# Protein abundance in untreated human MD55A3 melanoma cells (rows 1–295 of 7673)

MD55A3 is a human melanoma cell line derived from a metastatic tumour resection. The cells carried a lentiviral GFP-based frameshift reporter and were grown in standard serum-containing medium without treatment. Their digested proteome was separated offline by high-pH reversed-phase chromatography before label-free LC-MS/MS, which gives deep coverage.

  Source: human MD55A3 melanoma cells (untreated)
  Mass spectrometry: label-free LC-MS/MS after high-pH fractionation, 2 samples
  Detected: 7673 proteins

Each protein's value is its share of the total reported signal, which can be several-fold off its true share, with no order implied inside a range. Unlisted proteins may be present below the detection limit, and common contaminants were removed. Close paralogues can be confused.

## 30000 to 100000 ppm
gene_name	accession
VIM	P08670

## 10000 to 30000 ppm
gene	accession
ACTB	P60709
ALDOA	P04075
ENO1	P06733
GAPDH	P04406
H2BC15	Q99877
H4C1	P62805
LMNA	P02545
PPIA	P62937

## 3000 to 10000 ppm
gene	protein_id
ANXA1	P04083
ANXA2/ANXA2P2	P07355
CCT2	P78371
EEF1A1/EEF1A1P5	P68104
EEF2	P13639
H1-4	P10412
H2AC20	Q16777
H3C15	Q71DI3
HNRNPA1/HNRNPA1L3	P09651
HNRNPA2B1	P22626
HNRNPC	B4DY08
HNRNPK	P61978
HNRNPM	P52272
HNRNPU	Q00839
HSP90AB1	P08238
HSP90B1	P14625
HSPA5	P11021
HSPA8	P11142
HSPD1	P10809
LGALS1	P09382
PDIA3	P30101
PFN1	P07737
PGK1	P00558
PKM	P14618
PLEC	Q15149
SFPQ	P23246
TLN1	Q9Y490
TPM3	A0A087WWU8
TUBA1B	P68363
TUBB	P07437
TUBB4B	P68371
YWHAZ	P63104

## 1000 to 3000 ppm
gene	accession
AARS1	P49588
ACTN4	O43707
AHNAK	Q09666
AK2	P54819
ATP2A2	P16615
ATP5F1A	P25705
ATP5F1B	P06576
BLTP3A	Q6BDS2
CACYBP	Q9HB71
CALD1	Q05682
CALM3/CALM2/CALM1	P0DP25
CAP1	Q01518
CCT3	P49368
CCT4	P50991
CCT5	P48643
CCT6A	P40227
CCT7	Q99832
CCT8	P50990
CFL1	P23528
CKAP4	Q07065
DDX17	A0A5H1ZRQ2
DDX5	P17844
DPYSL2	Q16555
EPRS1	P07814
FASN	P49327
FLNA	P21333
FOXK1	P85037
FSCN1	Q16658
FUBP1	Q96AE4
H1-5	P16401
H2BC12/H2BC12L	O60814
HDLBP	Q00341
HINT1	P49773
HMGA1	P17096
HNRNPA3	P51991
HNRNPH1	P31943
HSP90AA1	P07900
HSPA1B/HSPA1A	P0DMV9
HSPA9	P38646
HSPB1	P04792
HSPE1	P61604
IGF2BP1	Q9NZI8
ILF3	Q12906
IMPDH2	P12268
KHSRP	Q92945
LDHA	P00338
LDHB	P07195
LMNB1	P20700
LMNB2	Q03252
MATR3	P43243
MDH2	P40926
MIF	P14174
MSN	P26038
MT2A	P02795
MTHFD1	P11586
MYH10	P35580
MYH9	P35579
NCL	P19338
NES	P48681
NME1-NME2	Q32Q12
NONO	Q15233
NPM1	P06748
NUDC	Q9Y266
P4HB	P07237
PABPC1	P11940
PARK7	Q99497
PARP1	P09874
PCBP1	Q15365
PDIA4	P13667
PDIA6	Q15084
PGAM1	P18669
PHB1	P35232
PHB2	Q99623
PPIB	P23284
PRDX1	Q06830
PRDX6	P30041
PSMA1	P25786
PTMA	P06454
RAN	P62826
RBMX	P38159
RPL10	P27635
RPL10A	P62906
RPL11	P62913
RPL12	P30050
RPL13	P26373
RPL14	P50914
RPL17	P18621
RPL18	Q07020
RPL18A	Q02543
RPL19	P84098
RPL22	P35268
RPL24	P83731
RPL26	P61254
RPL28	P46779
RPL3	P39023
RPL30	P62888
RPL34	P49207
RPL35	P42766
RPL4	P36578
RPL5	P46777
RPL6	Q02878
RPL7	P18124
RPL7A	P62424
RPL8	P62917
RPL9	P32969
RPLP0	P05388
RPS11	P62280
RPS13	P62277
RPS14	P62263
RPS16	P62249
RPS17	P08708
RPS18	P62269
RPS19	P39019
RPS2	P15880
RPS21	P63220
RPS25	P62851
RPS27A	P62979
RPS28	P62857
RPS3	P23396
RPS3A	P61247
RPS4X	P62701
RPS6	P62753
RPS7	P62081
RPS8	P62241
RPS9	P46781
RPSA	P08865
RRBP1	Q9P2E9
S100A4	P26447
SEPTIN9	Q9UHD8
SERBP1	Q8NC51
SERPINH1	P50454
SH3BGRL3	Q9H299
SND1	Q7KZF4
SOD1	P00441
SPTAN1	Q13813
SPTBN1	Q01082
STIP1	P31948
STMN1	P16949
SYNCRIP	O60506
TAGLN2	P37802
TBCA	O75347
TCP1	P17987
TKT	P29401
TMSB10	P63313
TPI1	P60174
TPM4	P67936
TPR	P12270
TRIM28	Q13263
TUFM	P49411
VCL	P18206
VCP	P55072
YWHAB	P31946
YWHAE	P62258
YWHAG	P61981
YWHAQ	P27348

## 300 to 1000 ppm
symbol	accession
ACTN1	P12814
ANXA5	P08758
ARHGDIA	P52565
ATAD3A	Q9NVI7
ATIC	P31939
ATP1A1	P05023
ATP5PO	P48047
CAPS	Q13938
CAPZA1	P52907
CBR1	P16152
CBX3	Q13185
CHCHD3	Q9NX63
CLIC1	O00299
CLTC	Q00610
CNBP	P62633
CORO1C	Q9ULV4
COTL1	Q14019
CSRP1	P21291
DDX39B	Q13838
DDX3X	O00571
DHX9	Q08211
DUT	P33316
DYNC1H1	Q14204
EEF1D	P29692
EEF1G	P26641
EIF3A	Q14152
EIF3I	Q13347
EIF4A1	P60842
EIF4A3	P38919
ELAVL1	Q15717
ERH	P84090
FH	P07954
FKBP4	Q02790
GART	P22102
GPI	P06744
GSTP1	P09211
H1-0	P07305
HADHA	P40939
HADHB	P55084
HMGB1/HMGB1P1	P09429
HNRNPD	Q14103
HNRNPDL	O14979
HNRNPF	P52597
HNRNPL	P14866
HP1BP3	Q5SSJ5
HSPA4	P34932
HSPH1	Q92598
HYOU1	Q9Y4L1
IFI16	Q16666
IGF2BP3	O00425
IMMT	Q16891
KIF5B	P33176
LAMC1	P11047
LUC7L2	Q9Y383
MAP4	P27816
MCM7	P33993
MDH1	P40925
MYL6	P60660
NAP1L4	Q99733
NASP	P49321
NUMA1	Q14980
PA2G4	Q9UQ80
PFKP	Q01813
PHGDH	O43175
PRKCSH	P14314
PRKDC	P78527
PSMA7	O14818
PSMC2	P35998
PSMC5	P62195
RBBP4	Q09028
RCC2	Q9P258
RPL13A	P40429
RPL15	P61313
RPL21	P46778
RPL23	P62829
RPL29	A0A3B3ITT5
RPL31	P62899
RPL32	P62910
RPL36	Q9Y3U8
RPS20	P60866
RPS5	P46782
RTCB	Q9Y3I0
RUVBL1	Q9Y265
RUVBL2	Q9Y230
S100A6	P06703
SEPTIN2	Q15019
SEPTIN7	Q16181
SF3B2	Q13435
SHMT2	P34897
SNU13	P55769
SRP9	P49458
SRSF3	P84103
SYNM	O15061
TALDO1	P37837
UBA1	P22314
VARS1	P26640
VDAC1	P21796
XRCC6	P12956
YARS1	P54577

Vimentin is the top protein, followed by lamin A/C, actin, histones and glycolytic enzymes (enolase, GAPDH, aldolase, pyruvate kinase), the usual profile of a mesenchymal-like cultured cell. The intermediate filament nestin also ranks high, fitting the neural-crest origin of melanoma.